**Akap13, A-kinase anchor protein 13 in Mus musculus [E9Q394]**

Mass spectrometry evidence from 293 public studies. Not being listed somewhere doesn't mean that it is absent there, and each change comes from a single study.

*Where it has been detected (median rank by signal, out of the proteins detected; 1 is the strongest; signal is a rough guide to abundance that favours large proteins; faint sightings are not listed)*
• induced regulatory T cells  rank 140 of 3800 (1 study)
• MH22a cells  rank 260 of 6300 (1 study)
• γδT17 cells  rank 320 of 6100 (1 study)
• naive CD8+ T cells  rank 620 of 4700 (2 studies, 440 to 790)
• peritoneal exudate cells  rank 710 of 4700 (1 study)
• colon epithelium (Mus musculus with Citrobacter rodentium)  rank 850 of 6300 (1 study)
• B cells  rank 830 of 6000 (3 studies, 270 to 1700)
• T cells  rank 880 of 6100 (3 studies, 720 to 2900)
• blood basophils  rank 760 of 3700 (1 study)
• peritoneal mast cells  rank 890 of 4700 (1 study)
• preMegE bone marrow progenitors  rank 860 of 4200 (1 study)
• activated CD4+ T cells  rank 910 of 4600 (2 studies, 790 to 1000)
• lymph node T cells  rank 1100 of 7000 (1 study)
• Th2 cells  rank 1200 of 7200 (2 studies, 930 to 1400)
• blood progenitor cells  rank 1300 of 8300 (1 study)
• naive CD4+ T cells  rank 840 of 3500 (4 studies, 420 to 2000)
• spleen B cells  rank 1100 of 5900 (2 studies)
• Th17 cells  rank 1100 of 6000 (1 study)
• colon epithelial cells  rank 1100 of 5800 (4 studies, 290 to 2700)
• bone marrow-derived macrophages  rank 1400 of 7800 (3 studies, 1100 to 4200)
• alveolar macrophages  rank 1100 of 4000 (1 study)
• bone marrow inflammatory monocytes  rank 1500 of 6700 (1 study)
• CD8+ T cells  rank 1600 of 6600 (13 studies, middle half 1200 to 2200)
• bone marrow neutrophils  rank 1300 of 4000 (3 studies, 900 to 1800)
• activated splenocytes  rank 1400 of 5000 (1 study)
• glomeruli  rank 2000 of 9700 (1 study)
• embryo head  rank 1700 of 7400 (1 study)
• mast cells  rank 1600 of 6600 (1 study)
• CD4+ T cells  rank 1700 of 6600 (8 studies, middle half 1200 to 2500)
• preCFU-E bone marrow progenitors  rank 1400 of 4400 (1 study)
• lung neutrophils  rank 1400 of 4000 (2 studies, 1200 to 1600)
• pancreatic islets  rank 1900 of 7200 (4 studies, 1200 to 2700)
• peripheral nerve  rank 1200 of 2900 (1 study)
• Hoxb8-FL cells  rank 1200 of 2600 (1 study)
• diaphragm  rank 1900 of 6100 (1 study)
• femur  rank 2000 of 6200 (1 study)
• mini-oocytes  rank 2000 of 6000 (1 study)
• synovial fluid  rank 1100 of 2000 (1 study)
• reticulocytes  rank 1200 of 2000 (1 study)
• cortical GFP-negative cells  rank 1600 of 3900 (2 studies, 1400 to 1900)
• spleen  rank 2100 of 6600 (11 studies, middle half 1700 to 3400)
• activated B cells  rank 2400 of 7800 (2 studies, 2200 to 2600)
• cytotoxic T cells  rank 2200 of 6600 (5 studies, 1800 to 2500)
• ML-1 cells  rank 2300 of 7000 (1 study)
• lung  rank 2100 of 5800 (17 studies, middle half 1500 to 2400)
• bone marrow monocytes  rank 1800 of 4100 (1 study)
• gonadal white adipocytes  rank 2500 of 7600 (1 study)
• abscess interface (Mus musculus with Staphylococcus aureus)  rank 1300 of 2200 (1 study)
• spermatocytes  rank 2400 of 7000 (1 study)
• N9 microglia  rank 2300 of 6300 (1 study)
• posterior presomitic mesoderm  rank 2500 of 7400 (1 study)
• distal colon  rank 2300 of 6000 (1 study)
• spinal cord macrophages  rank 2700 of 8400 (1 study)
• spermatogonia  rank 2300 of 5900 (2 studies, 2100 to 2500)
• Hepa 1-6 cells  rank 2300 of 6100 (2 studies, 440 to 4200)
• T-cell blasts  rank 1900 of 4100 (1 study)
• brain endothelial cells  rank 2400 of 6400 (2 studies, 1300 to 3500)
• natural killer cells  rank 2000 of 4600 (2 studies, 990 to 3100)
• hepatocytes  rank 2600 of 7600 (3 studies, 1800 to 5200)
• proximal colon  rank 2300 of 5900 (1 study)
• forearm bone  rank 2500 of 6400 (1 study)
• anterior presomitic mesoderm  rank 2700 of 7500 (1 study)
• pelvis  rank 2400 of 6100 (1 study)
• E0771 cells  rank 2400 of 6000 (1 study)
• aorta  rank 2100 of 4600 (2 studies, 1200 to 3000)
• skin fibroblasts  rank 2300 of 5400 (1 study)
• MutuDC cells  rank 2500 of 6400 (1 study)
• glomerular endothelial cells  rank 2000 of 4000 (1 study)
• ileum  rank 2500 of 6100 (1 study)
• somites  rank 2800 of 7500 (1 study)
• small intestine epithelium  rank 2300 of 4900 (1 study)
• blood myeloid cells  rank 2600 of 6000 (1 study)
• full-grown oocytes  rank 2100 of 4200 (1 study)
• bone marrow pro/pre-B cells  rank 2100 of 4200 (1 study)
• lung tumor  rank 2500 of 5500 (1 study)
• bEnd.3 cells  rank 2400 of 5300 (2 studies, 2000 to 2900)
• heart left ventricle  rank 2400 of 5100 (2 studies)
• AML cells  rank 2500 of 5600 (1 study)
• liver-recruited macrophages  rank 2300 of 4600 (1 study)
• podocytes  rank 2900 of 7400 (1 study)
• liver  rank 2600 of 5900 (38 studies, middle half 2200 to 3400)
• CGR8 cells  rank 2700 of 6000 (1 study)
• cortical astrocytes  rank 2800 of 6500 (1 study)
• thymus  rank 3100 of 7800 (3 studies, 1100 to 3300)
• hepatoma cells  rank 3300 of 8600 (1 study)
• NIH-3T3 cells  rank 2800 of 6200 (4 studies, 1100 to 3700)
• fibroblasts  rank 3200 of 7900 (1 study)
• pancreatic epithelial cells  rank 2600 of 5400 (1 study)
• MIN6 cells  rank 2700 of 5600 (2 studies, 1900 to 3500)
• retinal progenitor cells  rank 2500 of 4700 (1 study)
• iKras PDAC cells  rank 2600 of 5100 (1 study)
• lineage-negative bone marrow cells  rank 2300 of 4000 (1 study)
• bone marrow  rank 3200 of 7600 (2 studies, 3100 to 3300)
• nucleus pulposus  rank 2400 of 4300 (1 study)
• Ba/F3 cells  rank 2700 of 5300 (2 studies, 2400 to 3100)
• pre-B cells  rank 2100 of 3100 (1 study)
• intestinal crypts  rank 2300 of 3800 (2 studies, 2000 to 2600)
• colon  rank 3000 of 6100 (6 studies, 2000 to 4800)
• cardiomyocytes  rank 2900 of 5800 (2 studies, 2600 to 3100)
• large intestine  rank 3200 of 7300 (1 study)
• left atrium  rank 2800 of 5500 (1 study)
• paw skin  rank 3200 of 6900 (2 studies)
• colon (Mus musculus with Citrobacter rodentium)  rank 2600 of 4700 (1 study)
• gonadal adipose tissue  rank 3100 of 6400 (1 study)
• kidney  rank 3200 of 6700 (5 studies, 2400 to 5600)
• B16-F10 cells  rank 3300 of 7400 (1 study)
• heart  rank 3000 of 5900 (6 studies, 1400 to 4400)
• epididymal white adipose tissue  rank 3100 of 6200 (3 studies, 2400 to 4900)
• Paneth cells (Mus musculus with Salmonella enterica)  rank 2700 of 4600 (1 study)
• pancreatic cancer cells  rank 3400 of 7100 (1 study)
• peritoneal macrophages  rank 3300 of 6800 (1 study)
• embryonic fibroblasts  rank 3300 of 6900 (9 studies, middle half 3200 to 3700)
• NSC-34 cells  rank 3200 of 6300 (1 study)
• right atrium  rank 3000 of 5500 (1 study)
• testis  rank 3400 of 7200 (3 studies, 2000 to 4300)
• Paneth cells  rank 2700 of 4600 (1 study)
• Hoxb8-derived neutrophils  rank 2600 of 3900 (1 study)
• tenocytes  rank 3200 of 6200 (1 study)
• brown adipose tissue  rank 3300 of 6600 (2 studies, 2200 to 4400)
• embryo  rank 3100 of 5700 (1 study)
• left ventricle  rank 2900 of 4900 (1 study)
• subcutaneous adipose tissue  rank 4000 of 8700 (1 study)
• small intestine  rank 3300 of 6000 (2 studies, 2900 to 3700)
• head  rank 3200 of 5800 (1 study)
• visceral adipose tissue  rank 4000 of 8700 (1 study)
• adipose tissue  rank 3500 of 6500 (1 study)
• thoracic aorta  rank 3800 of 7900 (1 study)
• microglia  rank 3500 of 6700 (6 studies, 1200 to 6300)
• Hoxb8-derived macrophages  rank 2800 of 4300 (1 study)
• intestinal epithelial cells  rank 3700 of 7300 (1 study)
• right ventricle  rank 3100 of 5100 (1 study)
• stomach  rank 3800 of 7700 (3 studies, 3700 to 5500)
• muscle stem cells  rank 3700 of 6900 (1 study)
• hippocampus  rank 3500 of 6000 (3 studies, 1600 to 5300)
• pericytes  rank 3200 of 5000 (1 study)
• calvaria  rank 3100 of 4600 (1 study)
• subcutaneous white adipose tissue  rank 3900 of 7100 (2 studies, 3200 to 4600)
• intestine  rank 4100 of 7600 (3 studies, 1300 to 4600)
• cardiac outflow tract  rank 3700 of 6200 (1 study)
• macrophages  rank 3500 of 5500 (2 studies, 3300 to 3700)
• embryonic stem cells  rank 3600 of 5700 (5 studies, 2700 to 4300)
• sciatic nerve  rank 3900 of 6700 (4 studies, 1600 to 4200)
• spinal cord neural stem cells  rank 3500 of 5400 (1 study)
• marginal zone B cells  rank 3300 of 4900 (1 study)
• splenic marginal zone B cells  rank 3300 of 4900 (1 study)
• forebrain  rank 4200 of 7600 (1 study)
• dorsal root ganglion  rank 4600 of 8800 (2 studies, 4300 to 4800)
• hematopoietic progenitor cells  rank 3900 of 6600 (1 study)
• RAW264.7 cells  rank 3600 of 5500 (2 studies, 3000 to 4200)
• lung adenocarcinoma cells  rank 3600 of 5500 (1 study)
• preosteoclasts  rank 3700 of 5600 (1 study)
• skeletal muscle  rank 4300 of 7500 (2 studies)
• C2C12 cells  rank 3900 of 6100 (2 studies, 3400 to 4400)
• cultured microglia  rank 4200 of 7000 (1 study)
• lung fibroblasts  rank 4300 of 7100 (1 study)
• immortalized bone marrow-derived macrophages  rank 3900 of 5700 (2 studies, 3500 to 4200)
• BV-2 cells  rank 4400 of 7100 (2 studies, 3200 to 5500)
• IMG microglial cells  rank 4600 of 7700 (2 studies, 4200 to 4900)
• BMA3.1A7 cells  rank 3900 of 5500 (1 study)
• neuroblastoma tumor  rank 4800 of 8200 (2 studies, 4300 to 5200)
• ovary  rank 4800 of 7900 (1 study)
• J774A.1 cells  rank 4200 of 5900 (1 study)
• glomerulus  rank 4400 of 6300 (3 studies, 3100 to 4900)
• brain  rank 5000 of 8400 (4 studies, 2400 to 6400)
• pancreas  rank 5000 of 7900 (1 study)
• kidney glomerulus  rank 5600 of 8800 (1 study)
• striatum  rank 5900 of 8800 (1 study)

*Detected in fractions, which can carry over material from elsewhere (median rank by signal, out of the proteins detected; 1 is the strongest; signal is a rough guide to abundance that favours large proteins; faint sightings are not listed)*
• primary myoblasts, cytoplasm  rank 430 of 3800 (1 study)
• induced regulatory T cells, cell surface  rank 470 of 2400 (1 study)
• RAW264.7 cells, phagosomes  rank 630 of 2800 (1 study)
• bone marrow, cytoplasm  rank 1700 of 7300 (1 study)

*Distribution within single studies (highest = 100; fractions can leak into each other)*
• thymus 100, spleen 67, lung 50
• liver 100, kidney 88, brain 52
• lung 100, small intestine 67, bone marrow 66, liver 65, down to brain 26
• paw skin 100, sciatic nerve 79, dorsal root ganglion 67, dorsal spinal cord 18
• fractions of neural stem cells: cytosol 100, whole 61, nucleus 40

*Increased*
• day 4 neutrophils vs day 0 progenitors, control cells, in neutrophils differentiated from mouse Hoxb8 cells for 4 days vs mouse Hoxb8 cell-derived progenitors, before differentiation: 2.1-fold (n=3)
• LPS (24 h) vs untreated, in wild type cells, in immortalized adult-derived mouse microglial (IMG) cells: 1.8-fold (n=3)
• LPS (24 h) vs untreated, in Kdm5b knockout cells, in immortalized adult-derived mouse microglial (IMG) cells: 1.7-fold (n=3)
• Pam3CSK4 priming then transfected Kdo2-lipid A vs untreated, in immortalized bone-marrow-derived macrophages from mice: 3-fold (n=3)
• LPS (6 h) vs untreated, in immortalized mouse macrophages (wild type): 8-fold (n=3)
• wild-type Citrobacter rodentium infection vs uninfected, in intestinal epithelial cells isolated from the colon of mice: 1.3-fold (n=2)
• sepsis-associated acute kidney injury vs sepsis without kidney injury, both 24 h after LPS, in kidney of adult male C57BL/6 mice: 1.5-fold (n=6)
• hepatocyte Tsc1 knockout with RagA GTP vs wild type, in livers of adult female mice after 24 h fasting: 1.4-fold (n=4)
• hepatocyte-specific Atg7 knockout vs control, in cytoplasmic fraction of livers from 3-month-old C57BL/6 mice: 2-fold
• 32 °C vs 37 °C, both in 350 mOsm/l medium, in quiescent primary lung fibroblasts from mice, grown to confluence in culture: 1.5-fold (n=2)
• Ndufs4 knockout vs non-targeting control, in allograft tumors of mouse melanoma cells grown in C57BL/6 mice: 1.3-fold (n=4)
• 4F mini-oocytes (day 21) vs in vivo fully grown oocytes, in oocyte-like cells (mini-oocytes) induced in culture from mouse embryonic stem cells vs fully grown oocytes collected from ovaries of mice: 1.5-fold (n=3)
• CpG vs mock, in MutuDC dendritic cell line from mouse: 3.1-fold (n=3)
• Ube2h conditional knockout vs wild type, in sorted blood reticulocytes of mice: 1.4-fold (n=3)
• Maea conditional knockout (Vav1-Cre) vs wild type, in sorted blood reticulocytes of mice: 1.4-fold (n=2)
• round spermatids vs late diplotene spermatocytes, in sorted male germ cells from mouse testis: 6-fold (n=3)
• 4 weeks vs 1 week of age, in spleen of C57BL/6J mice: 1.5-fold (n=10)

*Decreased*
• LPS + IL-4 stimulation vs naive, in primary B cells from mouse lymph nodes, activated in culture: 3.6-fold (n=3)
• activated vs naive, in primary B cells from mouse lymph nodes: 3.5-fold (n=3)
• LPS and IL-4 (24 h) vs naive, in CD19+ B cells sorted from lymph nodes of adult C57BL/6 mice: 2.7-fold (n=3)
• anti-CD40 (40 h) vs naive, in B cells purified from lymph nodes of adult C57BL/6 mice: 1.6-fold (n=3)
• anti-CD40 + IL-4 (40 h) vs naive, in B cells purified from lymph nodes of adult C57BL/6 mice: 5.9-fold (n=3)
• anti-IgM (40 h) vs naive, in B cells purified from lymph nodes of adult C57BL/6 mice: 4.3-fold (n=3)
• anti-IgM + anti-CD40 (40 h) vs naive, in B cells purified from lymph nodes of adult C57BL/6 mice: 5.2-fold (n=3); this study has 2 more such comparisons
• Igf2 GGCT motif deletion vs wild type, in C2C12 mouse myoblast cell lysates: 2.1-fold
• CD3/CD28 activation for 24 h vs non-stimulated, empty vector, in primary CD4+ T cells from mice transduced with an empty vector: 1.6-fold (n=4)
• CD3/CD28 activation for 48 h vs non-stimulated, empty vector, in primary CD4+ T cells from mice transduced with an empty vector: 1.7-fold (n=4)
• CD3/CD28 stimulation for 48 h vs not stimulated, Foxk1 knockout, in CD8+ T cells from wild-type mice: 2.4-fold (n=4)
• CYLD-deficient vs wild-type, day 3 of reprogramming, in mouse embryonic fibroblasts and early iPSC colonies during reprogramming with Yamanaka factors: 1.5-fold (n=3)
• CYLD-deficient vs wild-type, day 4 of reprogramming, in mouse embryonic fibroblasts and early iPSC colonies during reprogramming with Yamanaka factors: 1.7-fold (n=3)
• 6-AN/Cys@ZIF-8 (24 h) vs untreated, in mouse Hepa1-6 hepatoma cells: 1.6-fold (n=4)
• LPS (24 h) vs untreated, in MARCKS knockout cells, in immortalized mouse macrophages with CRISPR MARCKS knockout: 7-fold (n=3)
• 4 weeks vs 1 week of age, in kidney of C57BL/6J mice: 1.6-fold (n=10)
• Slc6a6 (TauT) knockout vs wild type, in Lin-negative leukemia stem cells sorted from spleens of leukemic mice: 2.1-fold (n=5)
• APP NL-G-F knock-in vs wild type, 12 months old, in CD11b-positive microglia isolated from cerebrum of mice: 1.6-fold (n=3)
• 24 h activation with anti-CD3/CD28 vs resting, young mice, in naive CD4+ T cells purified from spleens of mice: 1.9-fold (n=3)
• postnatal day 15 vs day 10, in oocytes isolated from mouse ovaries: 3.2-fold (n=6)
• 24 h 2D culture of primary hepatocytes vs whole liver, in primary hepatocytes isolated from liver of adult male C57BL/6NTac mice and 2D-cultured vs liver of adult male C57BL/6NTac mice: 1.8-fold (n=8)
• early pachytene vs zygotene spermatocytes, in sorted male germ cells from mouse testis: 2.6-fold (n=3)
• early diplotene vs late pachytene spermatocytes, in sorted male germ cells from mouse testis: 5.4-fold (n=3)
• activated (CD11a-positive) vs control (CD11a-negative) CD4+ T cells, in wild-type mice, in flow-sorted splenic CD4+ T cells from Plasmodium chabaudi-infected mice at day 6 of infection: 1.8-fold (n=3)
• activated (CD11a-positive) vs control (CD11a-negative) CD4+ T cells, in P2rx7 knockout mice, in flow-sorted splenic CD4+ T cells from Plasmodium chabaudi-infected mice at day 6 of infection: 1.7-fold (n=3)

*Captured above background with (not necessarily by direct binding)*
• hydroxylamine-treated vs no-hydroxylamine control, untreated cells, in acyl-biotin exchange pull-downs from immortalized mouse bone marrow-derived macrophages: 8.8-fold (n=3)
• hydroxylamine-treated vs no-hydroxylamine control, LPS-stimulated cells, in acyl-biotin exchange pull-downs from immortalized mouse bone marrow-derived macrophages: 3.5-fold (n=3)

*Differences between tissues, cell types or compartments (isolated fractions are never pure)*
• isolated brain endothelial cells vs full brain tissue, in Mus musculus: 2.1-fold higher (n=4)
• dorsal spinal cord vs dorsal root ganglia, in Mus musculus: 3.6-fold lower (n=6)
• kidney vs brain, in Mus musculus: 1.7-fold higher (n=2)
• liver vs brain, in Mus musculus: 1.9-fold higher (n=2)
• lung vs kidney, in Mus musculus: quantified only in lung (n=3)
• lung vs liver, ZT7, in Mus musculus nuclear extract: 2-fold higher (n=3)
• lung vs liver, ZT10, in Mus musculus nuclear extract: 2.1-fold higher (n=3)
• mesangial cells vs endothelial cells, in Mus musculus: quantified only in endothelial (n=5)
• nucleus vs cytosol, in mouse neural stem cells: 2.5-fold lower (n=4)
• pDC vs cDC1, in Mus musculus: 2-fold higher (n=4)
• podocytes vs endothelial cells, in Mus musculus: quantified only in endothelial (n=5)
• preCFU-E vs preMegE, both wild type, in Mus musculus: 2.3-fold lower (n=3)
• TIS vs parental cell lysate, in Mus musculus T-cell blasts: 3.6-fold lower (n=3)

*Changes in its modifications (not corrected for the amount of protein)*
• S1526 phosphorylation (E9Q394): 32 °C vs 37 °C, both in 350 mOsm/l medium, in quiescent primary lung fibroblasts from mice, grown to confluence in culture: 3-fold higher (n=2)
• S1532 phosphorylation (E9Q394): pilocarpine-induced status epilepticus vs mock treatment, both 24 h after, diazepam given to both, in hippocampus of adult male C57BL/6N mice: 1.5-fold higher (n=4)
• S1569 phosphorylation (E9Q394): quizartinib (24 h) vs untreated, in mouse Ba/F3 cells expressing FLT3-ITD with the insertion in the juxtamembrane domain: 1.9-fold higher (n=4)
• S1611 phosphorylation (E9Q394): EPO vs untreated, wild-type JAK2, in mouse Ba/F3 pro-B cells expressing JAK2: 1.9-fold lower (n=4)
• S1629 phosphorylation (E9Q474): 30 min of epiblast-like cell induction vs untreated, in mouse embryonic stem cells (E14TG2a) differentiated towards epiblast-like cells: quantified only in 30 min (n=4)
• S1839 phosphorylation (E9Q394): BVD-523 vs no inhibitor, Erk1 R84S, day 3, in mouse NIH3T3 cell clones stably expressing human Erk1: 5.7-fold lower (n=3)
• S1858 phosphorylation (E9Q394): ruxolitinib and EPO vs EPO alone, wild-type JAK2, in mouse Ba/F3 pro-B cells expressing JAK2: 2-fold higher (n=4)
• S1869 phosphorylation (E9Q394): etoposide (0.5 µM, 4 h) vs untreated, in mouse embryonic stem cells grown in SILAC medium: 1.7-fold higher (n=2)
• S1892 phosphorylation (E9Q394): ruxolitinib and EPO vs EPO alone, wild-type JAK2, in mouse Ba/F3 pro-B cells expressing JAK2: 1.7-fold higher (n=4)
• S1892 phosphorylation (E9Q394): 450 mOsm/l medium vs 350 mOsm/l control, both at 37 °C, in quiescent primary lung fibroblasts from mice, grown to confluence in culture: 2.1-fold higher (n=2)
• S1892 phosphorylation (E9Q394): 32 °C vs 37 °C, both in 350 mOsm/l medium, in quiescent primary lung fibroblasts from mice, grown to confluence in culture: 1.7-fold higher (n=2)
• S1892 phosphorylation (E9Q394): BVD-523 vs no inhibitor, Erk1 R84S, day 3, in mouse NIH3T3 cell clones stably expressing human Erk1: 3.3-fold higher (n=3)
• S1895 phosphorylation (E9Q394): BCNU and auranofin (2 h) vs untreated, both stimulated with insulin, in 3T3-L1 adipocytes differentiated in culture from fibroblasts: 2-fold lower (n=4)
• S1895 phosphorylation (E9Q394): insulin (100 nM, 10 min) vs no insulin, in control cells, in mouse 3T3-L1 adipocytes differentiated in culture: 1.8-fold lower (n=6)
• S1895 phosphorylation (E9Q394): dexamethasone vs untreated, both unstimulated, in mouse 3T3-L1 adipocytes differentiated in culture: 2.1-fold lower (n=4)
• S1895 phosphorylation (E9Q394): ruxolitinib and EPO vs EPO alone, wild-type JAK2, in mouse Ba/F3 pro-B cells expressing JAK2: 1.7-fold higher (n=4)
• S1895 phosphorylation (E9Q394): BVD-523 vs no inhibitor, wild-type Erk1, day 3, in mouse NIH3T3 cell clones stably expressing human Erk1: 3.6-fold lower (n=3)
• S1895 phosphorylation (E9Q394): norepinephrine (30 min) vs untreated, in isolated pancreatic islets of mice: 1.5-fold higher (n=3)
• S1908 phosphorylation (E9Q394): Fgfr2 lacking exon 18 overexpression vs GFP, in mouse NMuMG mammary epithelial cells stably expressing the indicated construct: 2.1-fold higher (n=4)
• S2308 phosphorylation (E9Q394): EPO vs untreated, wild-type JAK2, in mouse Ba/F3 pro-B cells expressing JAK2: 1.9-fold lower (n=4)
• S2308 phosphorylation (E9Q394): ruxolitinib and EPO vs EPO alone, wild-type JAK2, in mouse Ba/F3 pro-B cells expressing JAK2: 1.6-fold higher (n=4)
• S2308 phosphorylation (E9Q394): 32 °C vs 37 °C, both in 350 mOsm/l medium, in quiescent primary lung fibroblasts from mice, grown to confluence in culture: 1.7-fold higher (n=2)
• S2308 phosphorylation (E9Q394): day 3 vs day 1 after plating, Erk1 R84H, in mouse NIH3T3 cell clones stably expressing human Erk1: 2.4-fold higher (n=3)
• S2361 phosphorylation (E9Q394): EPO vs untreated, wild-type JAK2, in mouse Ba/F3 pro-B cells expressing JAK2: 2.8-fold higher (n=4)
• S2361 phosphorylation (E9Q394): ruxolitinib and EPO vs EPO alone, wild-type JAK2, in mouse Ba/F3 pro-B cells expressing JAK2: 2-fold lower (n=4)
• S2462 phosphorylation (E9Q394): pilocarpine-induced status epilepticus vs mock treatment, both 4 h after, diazepam given to both, in hippocampus of adult male C57BL/6N mice: 1.5-fold higher (n=4)
• S2462 phosphorylation (E9Q394): pilocarpine-induced status epilepticus vs mock treatment, both 24 h after, diazepam given to both, in hippocampus of adult male C57BL/6N mice: 1.7-fold higher (n=4)
• S2464 phosphorylation (E9Q394): pilocarpine-induced status epilepticus vs mock treatment, both 24 h after, diazepam given to both, in hippocampus of adult male C57BL/6N mice: 1.7-fold higher (n=4)
• S2525 phosphorylation (E9Q394): ruxolitinib and EPO vs EPO alone, wild-type JAK2, in mouse Ba/F3 pro-B cells expressing JAK2: 3.8-fold lower (n=4)
• S2527 phosphorylation (E9Q394): ruxolitinib and EPO vs EPO alone, wild-type JAK2, in mouse Ba/F3 pro-B cells expressing JAK2: 3.3-fold higher (n=4)
• S2530 phosphorylation (E9Q394): JAK2 V617F vs wild-type JAK2, both untreated, in mouse Ba/F3 pro-B cells expressing JAK2: 7.1-fold higher (n=4)
• S2530 phosphorylation (E9Q394): ruxolitinib and EPO vs EPO alone, wild-type JAK2, in mouse Ba/F3 pro-B cells expressing JAK2: 4.9-fold higher (n=4)
• S2531 phosphorylation (E9Q394): 32 °C vs 37 °C, both in 350 mOsm/l medium, in quiescent primary lung fibroblasts from mice, grown to confluence in culture: 1.6-fold higher (n=2)
• S2692 phosphorylation (E9Q394): dexamethasone vs untreated, both insulin-stimulated, in mouse 3T3-L1 adipocytes differentiated in culture: 1.6-fold lower (n=4)
• S2692 phosphorylation (E9Q394): dexamethasone vs untreated, both unstimulated, in mouse 3T3-L1 adipocytes differentiated in culture: 1.6-fold lower (n=4)
• S2692 phosphorylation (E9Q394): EPO vs untreated, wild-type JAK2, in mouse Ba/F3 pro-B cells expressing JAK2: 2-fold lower (n=4)
• S2692 phosphorylation (E9Q394): ruxolitinib and EPO vs EPO alone, wild-type JAK2, in mouse Ba/F3 pro-B cells expressing JAK2: 2.6-fold higher (n=4)
• S2692 phosphorylation (E9Q394): quizartinib (24 h) vs untreated, in mouse Ba/F3 cells expressing FLT3-ITD with the insertion in the juxtamembrane domain: 1.6-fold higher (n=4)
• S2692 phosphorylation (E9Q394): pilocarpine-induced status epilepticus vs mock treatment, both 24 h after, diazepam given to both, in hippocampus of adult male C57BL/6N mice: 1.4-fold higher (n=4)
• S2692 phosphorylation (E9Q394): 32 °C vs 37 °C, both in 350 mOsm/l medium, in quiescent primary lung fibroblasts from mice, grown to confluence in culture: 1.7-fold higher (n=2)
• S583 phosphorylation (E9Q394): 4OHT induction of cRAF-ErT2 (2 h) vs non-induced, both with DMSO, in Erk1-knockout, Erk2-null mouse embryonic stem cells expressing analogue-sensitive Erk2 Q103A and inducible cRAF-ErT2: 2-fold higher (n=3)
• S583 phosphorylation (E9Q394): 1-NM-PP1 vs DMSO pretreatment, both with 4OHT induction, in Erk1-knockout, Erk2-null mouse embryonic stem cells expressing analogue-sensitive Erk2 Q103A and inducible cRAF-ErT2: 1.8-fold lower (n=3)
• S583 phosphorylation (E9Q394): 32 °C vs 37 °C, both in 350 mOsm/l medium, in quiescent primary lung fibroblasts from mice, grown to confluence in culture: 1.9-fold higher (n=2)
• S868 phosphorylation (E9Q394): JAK2 V617F vs wild-type JAK2, both untreated, in mouse Ba/F3 pro-B cells expressing JAK2: 2.3-fold higher (n=4)
• T1893 phosphorylation (E9Q394): chronic insulin vs untreated, both insulin-stimulated, in mouse 3T3-L1 adipocytes differentiated in culture: 2.6-fold lower (n=4)
• T2431 phosphorylation (E9Q394): Fgfr2 lacking exon 18 fused to Bicc1 vs full-length Fgfr2 fused to Bicc1, in mouse NMuMG mammary epithelial cells stably expressing the indicated construct: 1.8-fold higher (n=3)
• T487 phosphorylation (E9Q394): pilocarpine-induced status epilepticus vs mock treatment, both 4 h after, diazepam given to both, in hippocampus of adult male C57BL/6N mice: 1.7-fold higher (n=4)
• T941 phosphorylation (E9Q394): JAK2 V617F vs wild-type JAK2, both untreated, in mouse Ba/F3 pro-B cells expressing JAK2: 1.8-fold lower (n=4)
• T941 phosphorylation (E9Q394): 32 °C vs 37 °C, both in 350 mOsm/l medium, in quiescent primary lung fibroblasts from mice, grown to confluence in culture: 1.9-fold higher (n=2)
• Y2168 phosphotyrosine (E9Q394): Fgfr2 lacking exon 18 vs full-length Fgfr2, in mouse NMuMG mammary epithelial cells stably expressing the indicated construct: 2.7-fold higher (n=3)